Title: Oryza sativa Os08g0502400 (Os08g0502400 protein)

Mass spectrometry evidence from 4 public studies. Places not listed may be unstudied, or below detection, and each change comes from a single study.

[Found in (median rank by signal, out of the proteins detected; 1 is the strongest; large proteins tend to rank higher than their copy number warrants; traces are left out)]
- seed: rank 380 of 6000 (1 study)
- leaf: rank 2600 of 7700 (2 studies, 1400 to 3900)

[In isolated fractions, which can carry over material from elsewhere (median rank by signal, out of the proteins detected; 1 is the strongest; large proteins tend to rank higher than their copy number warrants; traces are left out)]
- shoot, extracellular vesicles: rank 330 of 3900 (1 study)
- mature grain, starch granules: rank 220 of 1200 (1 study)
- shoot, extracellular vesicles (Oryza sativa with Rhizoctonia solani): rank 500 of 3300 (1 study)

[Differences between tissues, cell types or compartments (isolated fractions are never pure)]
- Oryza sativa; seed vs leaf: 4.8× higher (n=3)